Title: Butanoate--CoA ligase AAE1 (AAE1), Arabidopsis thaliana [F4HUK6]

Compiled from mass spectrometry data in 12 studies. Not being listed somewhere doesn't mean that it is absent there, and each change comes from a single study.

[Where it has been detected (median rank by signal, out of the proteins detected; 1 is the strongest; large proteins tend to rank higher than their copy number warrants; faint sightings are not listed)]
seed  #2200 of 7800 (1 study)
dry seed  #1800 of 2800 (1 study)
root  #3200 of 7100 (4 studies, 1200 to 4400)
seedling  #3000 of 6000 (4 studies, 1200 to 3700)

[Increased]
Arabidopsis thaliana Col-0 plants | nitrogen starvation vs control with nitrogen | 1.6-fold (n=4)
Arabidopsis thaliana plants | nitrogen starvation vs control with nitrogen, in atg5 knockout | 3-fold (n=4)
Arabidopsis thaliana plants | nitrogen starvation vs control with nitrogen, in atg7 knockout | 1.8-fold (n=4)
Arabidopsis thaliana plants | nitrogen starvation vs control with nitrogen, in atg8 nine-gene mutant | 1.9-fold (n=4)

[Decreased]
seeds of Arabidopsis thaliana accession Col-0 | imbibed (48 h) vs freshly harvested seeds, polysomal fraction | 6-fold (n=3)
seeds of Arabidopsis thaliana accession Cvi-0 | imbibed (48 h) vs after-ripened seeds, monosomal fraction | 1.8-fold (n=3)
Arabidopsis thaliana plants | carbon starvation vs control with carbon, in atg8 nine-gene mutant | 1.6-fold (n=4)